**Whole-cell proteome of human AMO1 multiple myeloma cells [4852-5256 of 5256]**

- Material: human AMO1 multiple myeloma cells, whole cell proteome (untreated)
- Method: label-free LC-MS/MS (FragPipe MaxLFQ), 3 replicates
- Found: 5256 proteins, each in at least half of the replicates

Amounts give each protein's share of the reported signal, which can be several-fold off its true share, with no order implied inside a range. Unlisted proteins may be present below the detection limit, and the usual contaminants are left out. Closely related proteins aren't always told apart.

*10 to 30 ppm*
Symbol	Protein id	Protein
ABR	Q12979	Active breakpoint cluster region-related protein
ACTBL2	Q562R1	Beta-actin-like protein 2
ACTMAP	Q5BKX5	Actin maturation protease
ACTR8	Q9H981	Actin-related protein 8
AGFG2	O95081	Arf-GAP domain and FG repeat-containing protein 2
ALPK2	Q86TB3	Alpha-protein kinase 2
ANAPC2	Q9UJX6	Anaphase-promoting complex subunit 2
ANKRD11	Q6UB99	Ankyrin repeat domain-containing protein 11
AP1S3	Q96PC3	AP-1 complex subunit sigma-3
APBB1	O00213	Amyloid beta precursor protein binding family B member 1
APOBEC3D	Q96AK3	DNA dC->dU-editing enzyme APOBEC-3D
ARFIP2	P53365	Arfaptin-2
ARHGAP12	Q8IWW6	Rho GTPase-activating protein 12
ARHGAP18	Q8N392	Rho GTPase-activating protein 18
ARHGAP31	Q2M1Z3	Rho GTPase-activating protein 31
ARHGAP9	Q9BRR9	Rho GTPase-activating protein 9
ARHGEF12	Q9NZN5	Rho guanine nucleotide exchange factor 12
ARHGEF18	Q6ZSZ5	Rho guanine nucleotide exchange factor 18
ARMC8	Q8IUR7	Armadillo repeat-containing protein 8
ATP11A	P98196	Phospholipid-transporting ATPase IH
B3GAT3	O94766	Galactosylgalactosylxylosylprotein 3-beta-glucuronosyltransferase 3
BNIP2	Q12982	BCL2/adenovirus E1B 19 kDa protein-interacting protein 2
BRAP	Q7Z569	BRCA1-associated protein
BRMS1L	Q5PSV4	Breast cancer metastasis-suppressor 1-like protein
C1GALT1	Q9NS00	Glycoprotein-N-acetylgalactosamine 3-beta-galactosyltransferase 1
C1orf122	Q6ZSJ8	Uncharacterized protein C1orf122
C5orf24	Q7Z6I8	UPF0461 protein C5orf24
CAMSAP1	Q5T5Y3	Calmodulin-regulated spectrin-associated protein 1
CBFA2T3	O75081	Protein CBFA2T3
CCDC186	Q7Z3E2	Coiled-coil domain-containing protein 186
CD320	Q9NPF0	CD320 antigen
CDCA8	Q53HL2	Borealin
CDK13	Q14004	Cyclin-dependent kinase 13
CDK16	Q00536	Cyclin-dependent kinase 16
CENATAC	Q86UT8	Centrosomal AT-AC splicing factor
CEP350	Q5VT06	Centrosome-associated protein 350
CEP97	Q8IW35	Centrosomal protein of 97 kDa
CFLAR	O15519	CASP8 and FADD-like apoptosis regulator
CHST11	Q9NPF2	Carbohydrate sulfotransferase 11
CHUK	O15111	Inhibitor of nuclear factor kappa-B kinase subunit alpha
CKS1B	P61024	Cyclin-dependent kinases regulatory subunit 1
CLCN3	P51790	H(+)/Cl(-) exchange transporter 3
COMMD7	Q86VX2	COMM domain-containing protein 7
CREBBP	Q92793	CREB-binding protein
CRTAP	O75718	Cartilage-associated protein
CUEDC2	Q9H467	CUE domain-containing protein 2
CYTIP	O60759	Cytohesin-interacting protein
DCAF16	Q9NXF7	DDB1- and CUL4-associated factor 16
DCTN6	O00399	Dynactin subunit 6
DHX35	Q9H5Z1	Probable ATP-dependent RNA helicase DHX35
DIAPH2	O60879	Protein diaphanous homolog 2
DNAAF2	Q9NVR5	Protein kintoun
E4F1	Q66K89	Transcription factor E4F1
EAF1	Q96JC9	ELL-associated factor 1
EEF2K	O00418	Eukaryotic elongation factor 2 kinase
EGLN1	Q9GZT9	Egl nine homolog 1
ENGASE	Q8NFI3	Cytosolic endo-beta-N-acetylglucosaminidase
EURL	Q9NYK6	Protein EURL homolog
EXD2	Q9NVH0	Exonuclease 3'-5' domain-containing protein 2
FAM177A1	Q8N128	Protein FAM177A1
FANCI	Q9NVI1	Fanconi anemia group I protein
FARP2	O94887	FERM, ARHGEF and pleckstrin domain-containing protein 2
FARS2	O95363	Phenylalanine--tRNA ligase, mitochondrial
FBXL18	Q96ME1	F-box/LRR-repeat protein 18
FCHO2	Q0JRZ9	F-BAR domain only protein 2
FCSK	Q8N0W3	L-fucose kinase
FKBP7	Q9Y680	Peptidyl-prolyl cis-trans isomerase FKBP7
FLCN	Q8NFG4	Folliculin
FOXK2	Q01167	Forkhead box protein K2
FTSJ1	Q9UET6	tRNA (cytidine(32)/guanosine(34)-2'-O)-methyltransferase
FUNDC1	Q8IVP5	FUN14 domain-containing protein 1
FYTTD1	Q96QD9	UAP56-interacting factor
GALNT3	Q14435	Polypeptide N-acetylgalactosaminyltransferase 3
GATM	P50440	Glycine amidinotransferase, mitochondrial
GIGYF1	O75420	GRB10-interacting GYF protein 1
GLUL	P15104	Glutamine synthetase
GNL3L	Q9NVN8	Guanine nucleotide-binding protein-like 3-like protein
GNPTAB	Q3T906	N-acetylglucosamine-1-phosphotransferase subunits alpha/beta
GPD2	P43304	Glycerol-3-phosphate dehydrogenase, mitochondrial
GPR107	Q5VW38	Protein GPR107
GPRIN3	Q6ZVF9	G protein-regulated inducer of neurite outgrowth 3
GTF2A2	P52657	Transcription initiation factor IIA subunit 2
H6PD	O95479	GDH/6PGL endoplasmic bifunctional protein
HDAC10	Q969S8	Polyamine deacetylase HDAC10
HDAC3	O15379	Histone deacetylase 3
HDAC5	Q9UQL6	Histone deacetylase 5
HERC2	O95714	E3 ubiquitin-protein ligase HERC2
HLCS	P50747	Biotin--protein ligase
HOMEZ	Q8IX15	Homeobox and leucine zipper protein Homez
HOOK2	Q96ED9	Protein Hook homolog 2
HSCB	Q8IWL3	Iron-sulfur cluster co-chaperone protein HscB
HUS1	O60921	Checkpoint protein HUS1
ICE1	Q9Y2F5	Little elongation complex subunit 1
IGF1R	P08069	Insulin-like growth factor 1 receptor
INCENP	Q9NQS7	Inner centromere protein
INO80	Q9ULG1	Chromatin-remodeling ATPase INO80
INPP5F	Q9Y2H2	Phosphatidylinositide phosphatase SAC2
IPO13	O94829	Importin-13
IPO8	O15397	Importin-8
JMJD1C	Q15652	Probable JmjC domain-containing histone demethylation protein 2C
JMY	Q8N9B5	Junction-mediating and -regulatory protein
KANSL2	Q9H9L4	KAT8 regulatory NSL complex subunit 2
KAT6A	Q92794	Histone acetyltransferase KAT6A
KDM5A	P29375	Lysine-specific demethylase 5A
KIF15	Q9NS87	Kinesin-like protein KIF15
KIF23	Q02241	Kinesin-like protein KIF23
KIF3B	O15066	Kinesin-like protein KIF3B
KIF5A	Q12840	Kinesin heavy chain isoform 5A
KIFAP3	Q92845	Kinesin-associated protein 3
KLHL6	Q8WZ60	Kelch-like protein 6
LIG4	P49917	DNA ligase 4
LIMK2	P53671	LIM domain kinase 2
LLGL1	Q15334	Lethal(2) giant larvae protein homolog 1
LRP1	Q07954	Prolow-density lipoprotein receptor-related protein 1
LRPAP1	P30533	Alpha-2-macroglobulin receptor-associated protein
LRRC41	Q15345	Leucine-rich repeat-containing protein 41
MAGEC1	O60732	Melanoma-associated antigen C1
MAGED1	Q9Y5V3	Melanoma-associated antigen D1
MAN2A2	P49641	Alpha-mannosidase 2x
MAN2C1	Q9NTJ4	Alpha-mannosidase 2C1
MARK3	P27448	MAP/microtubule affinity-regulating kinase 3
MCC	P23508	Colorectal mutant cancer protein
MCRIP1	C9JLW8	Mapk-regulated corepressor-interacting protein 1
MED21	Q13503	Mediator of RNA polymerase II transcription subunit 21
MED31	Q9Y3C7	Mediator of RNA polymerase II transcription subunit 31
MEF2D	Q14814	Myocyte-specific enhancer factor 2D
MELTF	P08582	Melanotransferrin
METTL5	Q9NRN9	rRNA N(6)-adenosine-methyltransferase METTL5
MIER3	Q7Z3K6	Mesoderm induction early response protein 3
MLST8	Q9BVC4	Target of rapamycin complex subunit LST8
MLX	Q9UH92	Max-like protein X
MTERF3	Q96E29	Transcription termination factor 3, mitochondrial
MTMR10	Q9NXD2	Myotubularin-related protein 10
NAGPA	Q9UK23	N-acetylglucosamine-1-phosphodiester alpha-N-acetylglucosaminidase
NARF	Q9UHQ1	Nuclear prelamin A recognition factor
NAT1	P18440	Arylamine N-acetyltransferase 1
NCKAP1	Q9Y2A7	Nck-associated protein 1
NDC80	O14777	Kinetochore protein NDC80 homolog
NEDD1	Q8NHV4	Protein NEDD1
NF1	P21359	Neurofibromin
NFIA	Q12857	Nuclear factor 1 A-type
NGRN	Q9NPE2	Neugrin
NKAPD1	Q6ZUT1	Uncharacterized protein NKAPD1
NR3C1	P04150	Glucocorticoid receptor
NUBPL	Q8TB37	Iron-sulfur cluster transfer protein NUBPL
NUDT15	Q9NV35	Nucleotide triphosphate diphosphatase NUDT15
NUSAP1	Q9BXS6	Nucleolar and spindle-associated protein 1
OBI1	Q5W0B1	ORC ubiquitin ligase 1
OSBPL2	Q9H1P3	Oxysterol-binding protein-related protein 2
OTUD4	Q01804	OTU domain-containing protein 4
PANK2	Q9BZ23	Pantothenate kinase 2, mitochondrial
PARP2	Q9UGN5	Poly [ADP-ribose] polymerase 2
PASK	Q96RG2	PAS domain-containing serine/threonine-protein kinase
PAXIP1	Q6ZW49	PAX-interacting protein 1
PCMTD1	Q96MG8	Protein-L-isoaspartate O-methyltransferase domain-containing protein 1
PDZD11	Q5EBL8	PDZ domain-containing protein 11
PEX16	Q9Y5Y5	Peroxisomal membrane protein PEX16
PHACTR4	Q8IZ21	Phosphatase and actin regulator 4
PIK3AP1	Q6ZUJ8	Phosphoinositide 3-kinase adapter protein 1
PIK3R1	P27986	Phosphatidylinositol 3-kinase regulatory subunit alpha
PIP5K1C	O60331	Phosphatidylinositol 4-phosphate 5-kinase type-1 gamma
PLEKHA7	Q6IQ23	Pleckstrin homology domain-containing family A member 7
PLEKHF2	Q9H8W4	Pleckstrin homology domain-containing family F member 2
POLD4	Q9HCU8	DNA polymerase delta subunit 4
POLR3F	Q9H1D9	DNA-directed RNA polymerase III subunit RPC6
POLR3H	Q9Y535	DNA-directed RNA polymerase III subunit RPC8
POP4	O95707	Ribonuclease P protein subunit p29
PPFIBP1	Q86W92	Liprin-beta-1
PRKACB	P22694	cAMP-dependent protein kinase catalytic subunit beta
PRKCI	P41743	Protein kinase C iota type
PRMT9	Q6P2P2	Protein arginine N-methyltransferase 9
PRPF40B	Q6NWY9	Pre-mRNA-processing factor 40 homolog B
PRR12	Q9ULL5	Proline-rich protein 12
PRR5	P85299	Proline-rich protein 5
PRSS21	Q9Y6M0	Testisin
PTEN	P60484	Phosphatidylinositol 3,4,5-trisphosphate 3-phosphatase and dual-specificity protein phosphatase PTEN
PUS10	Q3MIT2	tRNA pseudouridine synthase Pus10
QRSL1	Q9H0R6	Glutamyl-tRNA(Gln) amidotransferase subunit A, mitochondrial
R3HCC1	Q9Y3T6	R3H and coiled-coil domain-containing protein 1
R3HDM1	Q15032	R3H domain-containing protein 1
R3HDM4	Q96D70	R3H domain-containing protein 4
RAB11FIP5	Q9BXF6	Rab11 family-interacting protein 5
RALGAPB	Q86X10	Ral GTPase-activating protein subunit beta
RBL2	Q08999	Retinoblastoma-like protein 2
RBM15B	Q8NDT2	Putative RNA-binding protein 15B
RBM47	A0AV96	RNA-binding protein 47
RBM4B	Q9BQ04	RNA-binding protein 4B
RETSAT	Q6NUM9	All-trans-retinol 13,14-reductase
REXO4	Q9GZR2	RNA exonuclease 4
RFX1	P22670	MHC class II regulatory factor RFX1
RHOQ	P17081	Rho-related GTP-binding protein RhoQ
RINT1	Q6NUQ1	RAD50-interacting protein 1
RIPK1	Q13546	Receptor-interacting serine/threonine-protein kinase 1
RNF123	Q5XPI4	E3 ubiquitin-protein ligase RNF123
RNF169	Q8NCN4	E3 ubiquitin-protein ligase RNF169
RNF170	Q96K19	E3 ubiquitin-protein ligase RNF170
RNPC3	Q96LT9	RNA-binding region-containing protein 3
RPAP2	Q8IXW5	Putative RNA polymerase II subunit B1 CTD phosphatase RPAP2
RPL22L1	Q6P5R6	Ribosomal protein eL22-like
RRAS2	P62070	Ras-related protein R-Ras2
SCYL3	Q8IZE3	Protein-associating with the carboxyl-terminal domain of ezrin
SDR39U1	Q9NRG7	Epimerase family protein SDR39U1
SECISBP2L	Q93073	Selenocysteine insertion sequence-binding protein 2-like
SENP6	Q9GZR1	Sentrin-specific protease 6
SEPTIN3	Q9UH03	Neuronal-specific septin-3
SERPINB8	P50452	Serpin B8
SFR1	Q86XK3	Swi5-dependent recombination DNA repair protein 1 homolog
SGPL1	O95470	Sphingosine-1-phosphate lyase 1
SHFL	Q9NUL5	Shiftless antiviral inhibitor of ribosomal frameshifting protein
SIK3	Q9Y2K2	Serine/threonine-protein kinase SIK3
SINHCAF	Q9NP50	SIN3-HDAC complex-associated factor
SLC35B1	P78383	Solute carrier family 35 member B1
SLC35F6	Q8N357	Solute carrier family 35 member F6
SLC38A9	Q8NBW4	Neutral amino acid transporter 9
SMG8	Q8ND04	Nonsense-mediated mRNA decay factor SMG8
SMYD3	Q9H7B4	Histone-lysine N-methyltransferase SMYD3
SOS1	Q07889	Son of sevenless homolog 1
SPICE1	Q8N0Z3	Spindle and centriole-associated protein 1
SPINDOC	Q9BUA3	Spindlin interactor and repressor of chromatin-binding protein
SPRYD3	Q8NCJ5	SPRY domain-containing protein 3
ST3GAL5	Q9UNP4	Lactosylceramide alpha-2,3-sialyltransferase
ST6GAL1	P15907	Beta-galactoside alpha-2,6-sialyltransferase 1
ST6GALNAC4	Q9H4F1	Alpha-N-acetyl-neuraminyl-2,3-beta-galactosyl-1,3-N-acetyl-galactosaminide alpha-2,6-sialyltransferase
STEAP3	Q658P3	Metalloreductase STEAP3
STRIP1	Q5VSL9	Striatin-interacting protein 1
SUPT7L	O94864	STAGA complex 65 subunit gamma
SZT2	Q5T011	KICSTOR complex protein SZT2
TAF1	P21675	Transcription initiation factor TFIID subunit 1
TBC1D10A	Q9BXI6	TBC1 domain family member 10A
TBC1D13	Q9NVG8	TBC1 domain family member 13
TBC1D22A	Q8WUA7	TBC1 domain family member 22A
TBCEL	Q5QJ74	Tubulin-specific chaperone cofactor E-like protein
TDG	Q13569	G/T mismatch-specific thymine DNA glycosylase
TEC	P42680	Tyrosine-protein kinase Tec
TFB2M	Q9H5Q4	Dimethyladenosine transferase 2, mitochondrial
TFEB	P19484	Transcription factor EB
THAP12	O43422	52 kDa repressor of the inhibitor of the protein kinase
THAP4	Q8WY91	Peroxynitrite isomerase THAP4
TLE5	Q08117	TLE family member 5
TMCC3	Q9ULS5	Transmembrane and coiled-coil domain protein 3
TMEM102	Q8N9M5	Transmembrane protein 102
TMEM131	Q92545	Transmembrane protein 131
TMEM168	Q9H0V1	Transmembrane protein 168
TMEM35B	Q8NCS4	Transmembrane protein 35B
TMEM38B	Q9NVV0	Trimeric intracellular cation channel type B
TMLHE	Q9NVH6	Trimethyllysine dioxygenase, mitochondrial
TOX2	Q96NM4	TOX high mobility group box family member 2
TP53INP1	Q96A56	Tumor protein p53-inducible nuclear protein 1
TRAPPC6B	Q86SZ2	Trafficking protein particle complex subunit 6B
TRIM24	O15164	Transcription intermediary factor 1-alpha
TRIM26	Q12899	Tripartite motif-containing protein 26
TRPT1	Q86TN4	tRNA 2'-phosphotransferase 1
TSC2	P49815	Tuberin
TSPAN33	Q86UF1	Tetraspanin-33
TSPYL1	Q9H0U9	Testis-specific Y-encoded-like protein 1
TTC27	Q6P3X3	Tetratricopeptide repeat protein 27
TXNL4B	Q9NX01	Thioredoxin-like protein 4B
TYW1	Q9NV66	S-adenosyl-L-methionine-dependent tRNA 4-demethylwyosine synthase TYW1
UBE2C	O00762	Ubiquitin-conjugating enzyme E2 C
UBE2S	Q16763	Ubiquitin-conjugating enzyme E2 S
UGT8	Q16880	2-hydroxyacylsphingosine 1-beta-galactosyltransferase
UNC119B	A6NIH7	Protein unc-119 homolog B
USP25	Q9UHP3	Ubiquitin carboxyl-terminal hydrolase 25
VIPAS39	Q9H9C1	Spermatogenesis-defective protein 39 homolog
VRK3	Q8IV63	Serine/threonine-protein kinase VRK3
WDR24	Q96S15	GATOR2 complex protein WDR24
WDR45	Q9Y484	WD repeat domain phosphoinositide-interacting protein 4
WDR7	Q9Y4E6	WD repeat-containing protein 7
WWC3	Q9ULE0	Protein WWC3
ZDHHC5	Q9C0B5	Palmitoyltransferase ZDHHC5
ZFC3H1	O60293	Zinc finger C3H1 domain-containing protein
ZFYVE16	Q7Z3T8	Zinc finger FYVE domain-containing protein 16
ZHX2	Q9Y6X8	Zinc fingers and homeoboxes protein 2
ZNF22	P17026	Zinc finger protein 22
ZNF460	Q14592	Zinc finger protein 460
ZNF592	Q92610	Zinc finger protein 592
ZWILCH	Q9H900	Protein zwilch homolog

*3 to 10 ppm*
Gene	Accession	Name
AFF4	Q9UHB7	AF4/FMR2 family member 4
AGO3	Q9H9G7	Protein argonaute-3
AKT3	Q9Y243	RAC-gamma serine/threonine-protein kinase
ALKBH7	Q9BT30	Alpha-ketoglutarate-dependent dioxygenase alkB homolog 7, mitochondrial
ANAPC10	Q9UM13	Anaphase-promoting complex subunit 10
ANKLE2	Q86XL3	Ankyrin repeat and LEM domain-containing protein 2
ANKRD10	Q9NXR5	Ankyrin repeat domain-containing protein 10
ARHGAP25	P42331	Rho GTPase-activating protein 25
ARRB2	P32121	Beta-arrestin-2
ATG16L1	Q676U5	Autophagy-related protein 16-1
BAP1	Q92560	Ubiquitin carboxyl-terminal hydrolase BAP1
BEND3	Q5T5X7	BEN domain-containing protein 3
BMP8B	P34820	Bone morphogenetic protein 8B
BPGM	P07738	Bisphosphoglycerate mutase
CABIN1	Q9Y6J0	Calcineurin-binding protein cabin-1
CARD19	Q96LW7	Caspase recruitment domain-containing protein 19
CASP2	P42575	Caspase-2
CCDC102A	Q96A19	Coiled-coil domain-containing protein 102A
CCDC88A	Q3V6T2	Girdin
CD79B	P40259	B-cell antigen receptor complex-associated protein beta chain
CDC37L1	Q7L3B6	Hsp90 co-chaperone Cdc37-like 1
CDK8	P49336	Cyclin-dependent kinase 8
CENPQ	Q7L2Z9	Centromere protein Q
CEP41	Q9BYV8	Centrosomal protein of 41 kDa
CEP57	Q86XR8	Centrosomal protein of 57 kDa
CEP85	Q6P2H3	Centrosomal protein of 85 kDa
CHCHD2P9	Q5T1J5	Putative coiled-coil-helix-coiled-coil-helix domain-containing protein CHCHD2P9, mitochondrial
CHD3	Q12873	Chromodomain-helicase-DNA-binding protein 3
CHD6	Q8TD26	Chromodomain-helicase-DNA-binding protein 6
CIZ1	Q9ULV3	Cip1-interacting zinc finger protein
CNTROB	Q8N137	Centrobin
CPNE8	Q86YQ8	Copine-8
CSNK1E	P49674	Casein kinase I isoform epsilon
CTIF	O43310	CBP80/20-dependent translation initiation factor
CYB5R4	Q7L1T6	Cytochrome b5 reductase 4
DDHD2	O94830	Triacylglycerol hydrolase DDHD2
DENND1C	Q8IV53	DENN domain-containing protein 1C
DVL2	O14641	Segment polarity protein dishevelled homolog DVL-2
EHMT1	Q9H9B1	Histone-lysine N-methyltransferase EHMT1
EXOC6	Q8TAG9	Exocyst complex component 6
FAM241A	Q8N8J7	Uncharacterized protein FAM241A
HAUS7	Q99871	HAUS augmin-like complex subunit 7
HCFC2	Q9Y5Z7	Host cell factor 2
IFRD1	O00458	Interferon-related developmental regulator 1
IFT46	Q9NQC8	Intraflagellar transport protein 46 homolog
INTS8	Q75QN2	Integrator complex subunit 8
ITGA6	P23229	Integrin alpha-6
ITPRID2	P28290	Protein ITPRID2
KCTD9	Q7L273	BTB/POZ domain-containing protein KCTD9
KDM4A	O75164	Lysine-specific demethylase 4A
KHK	P50053	Ketohexokinase
KIAA0319L	Q8IZA0	Dyslexia-associated protein KIAA0319-like protein
KIAA1191	Q96A73	Putative monooxygenase p33MONOX
KIDINS220	Q9ULH0	Kinase D-interacting substrate of 220 kDa
LPP	Q93052	Lipoma-preferred partner
LRRC1	Q9BTT6	Leucine-rich repeat-containing protein 1
MCOLN1	Q9GZU1	Mucolipin-1
MCRIP2	Q9BUT9	MAPK regulated corepressor interacting protein 2
MDM2	Q00987	E3 ubiquitin-protein ligase Mdm2
METAP1D	Q6UB28	Methionine aminopeptidase 1D, mitochondrial
Mgu	P10746	Uroporphyrinogen-III synthase
MICU1	Q9BPX6	Calcium uptake protein 1, mitochondrial
MLKL	Q8NB16	Mixed lineage kinase domain-like protein
MLLT10	P55197	Protein AF-10
MLLT3	P42568	Protein AF-9
MMAA	Q8IVH4	Methylmalonic aciduria type A protein, mitochondrial
MPP1	Q00013	55 kDa erythrocyte membrane protein
MTF2	Q9Y483	Metal-response element-binding transcription factor 2
NADK	O95544	NAD kinase
NBEA	Q8NFP9	Neurobeachin
NUDT18	Q6ZVK8	8-oxo-dGDP phosphatase NUDT18
OGFOD2	Q6N063	2-oxoglutarate and iron-dependent oxygenase domain-containing protein 2
OSGEPL1	Q9H4B0	tRNA N6-adenosine threonylcarbamoyltransferase, mitochondrial
P2RX1	P51575	P2X purinoceptor 1
PARP10	Q53GL7	Protein mono-ADP-ribosyltransferase PARP10
PCGF6	Q9BYE7	Polycomb group RING finger protein 6
PDCD7	Q8N8D1	Programmed cell death protein 7
PHF20L1	A8MW92	PHD finger protein 20-like protein 1
PJA2	O43164	E3 ubiquitin-protein ligase Praja-2
PLCD1	P51178	1-phosphatidylinositol 4,5-bisphosphate phosphodiesterase delta-1
PMS1	P54277	PMS1 protein homolog 1
POM121C	A8CG34	Nuclear envelope pore membrane protein POM 121C
PRR3	P79522	Proline-rich protein 3
PUS7L	Q9H0K6	Pseudouridylate synthase PUS7L
PXN	P49023	Paxillin
RAPGEF2	Q9Y4G8	Rap guanine nucleotide exchange factor 2
RB1CC1	Q8TDY2	RB1-inducible coiled-coil protein 1
RBMXL1	Q96E39	RNA binding motif protein, X-linked-like-1
RERE	Q9P2R6	Arginine-glutamic acid dipeptide repeats protein
RIC1	Q4ADV7	Guanine nucleotide exchange factor subunit RIC1
RIPOR2	Q9Y4F9	Rho family-interacting cell polarization regulator 2
RNF168	Q8IYW5	E3 ubiquitin-protein ligase RNF168
RREB1	Q92766	Ras-responsive element-binding protein 1
RRM1	P23921	Ribonucleoside-diphosphate reductase large subunit
SEPSECS	Q9HD40	O-phosphoseryl-tRNA(Sec) selenium transferase
SEPTIN8	Q92599	Septin-8
SETX	Q7Z333	Probable helicase senataxin
SGF29	Q96ES7	SAGA-associated factor 29
SLC25A40	Q8TBP6	Mitochondrial glutathione transporter SLC25A40
SLC38A10	Q9HBR0	Solute carrier family 38 member 10
SLC9A1	P19634	Sodium/hydrogen exchanger 1
SNIP1	Q8TAD8	Smad nuclear-interacting protein 1
SNRK	Q9NRH2	SNF-related serine/threonine-protein kinase
SNX11	Q9Y5W9	Sorting nexin-11
SP140	Q13342	Nuclear body protein SP140
SPTY2D1	Q68D10	Protein SPT2 homolog
SWI5	Q1ZZU3	DNA repair protein SWI5 homolog
TAB2	Q9NYJ8	TGF-beta-activated kinase 1 and MAP3K7-binding protein 2
TACC3	Q9Y6A5	Transforming acidic coiled-coil-containing protein 3
TENT5C	Q5VWP2	Terminal nucleotidyltransferase 5C
TEP1	Q99973	Telomerase protein component 1
TM9SF1	O15321	Transmembrane 9 superfamily member 1
TOR1B	O14657	Torsin-1B
TRAPPC6A	O75865	Trafficking protein particle complex subunit 6A
TRIM27	P14373	Zinc finger protein RFP
TRIM41	Q8WV44	E3 ubiquitin-protein ligase TRIM41
TRIT1	Q9H3H1	tRNA dimethylallyltransferase
UPF3A	Q9H1J1	Regulator of nonsense transcripts 3A
WDR13	Q9H1Z4	WD repeat-containing protein 13
WDR76	Q9H967	WD repeat-containing protein 76
WRN	Q14191	Bifunctional 3'-5' exonuclease/ATP-dependent helicase WRN
ZBTB40	Q9NUA8	Zinc finger and BTB domain-containing protein 40
ZKSCAN4	Q969J2	Zinc finger protein with KRAB and SCAN domains 4
ZKSCAN8	Q15776	Zinc finger protein with KRAB and SCAN domains 8
ZMYM4	Q5VZL5	Zinc finger MYM-type protein 4
ZNF292	O60281	Zinc finger protein 292
ZNF48	Q96MX3	Zinc finger protein 48
ZNRF2	Q8NHG8	E3 ubiquitin-protein ligase ZNRF2